## Ras-related protein Rab-11B (RAB11B) in Bos taurus

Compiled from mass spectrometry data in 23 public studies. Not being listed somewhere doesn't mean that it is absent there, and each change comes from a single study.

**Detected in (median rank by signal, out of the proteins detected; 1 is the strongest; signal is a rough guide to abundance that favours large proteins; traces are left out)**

submandibular gland  rank 82 of 3100 (1 study)
myoblasts  rank 170 of 4800 (1 study)
8-12 cell embryo  rank 150 of 1600 (1 study)
4-6 cell embryo  rank 150 of 1600 (1 study)
embryo  rank 160 of 1700 (1 study)
blastocyst  rank 190 of 2200 (2 studies, 190 to 200)
kidney  rank 400 of 5200 (1 study)
milk  rank 100 of 280 (2 studies, 63 to 140)
granulosa cells  rank 450 of 4100 (1 study)
endometrial epithelial cells  rank 290 of 1700 (1 study)
MDBK cells (Bos taurus with Caprine alphaherpesvirus 1)  rank 410 of 3100 (1 study)
MDBK cells  rank 420 of 3100 (1 study)
arcuate nucleus  rank 510 of 4300 (1 study)
sperm  rank 410 of 1700 (3 studies, 290 to 590)
blood serum  rank 200 of 400 (1 study)
Brie cheese (microbial community with Bos taurus)  rank 430 of 1400 (1 study)
rumen epithelium  rank 640 of 3000 (1 study)
cerebral cortex  rank 410 of 1200 (1 study)
cottage cheese (microbial community with Bos taurus)  rank 390 of 700 (1 study)
oocytes  rank 480 of 840 (1 study)

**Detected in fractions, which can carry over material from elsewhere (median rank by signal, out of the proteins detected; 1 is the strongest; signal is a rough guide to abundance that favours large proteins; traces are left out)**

rod outer segments, membranes  rank 35 of 2900 (1 study)
seminal plasma, extracellular vesicles  rank 52 of 1800 (1 study)
infant formula, extracellular vesicles  rank 82 of 480 (1 study)
blood serum, filter-retained particles  rank 130 of 1100 (1 study)
heart, mitochondria  rank 400 of 3500 (1 study)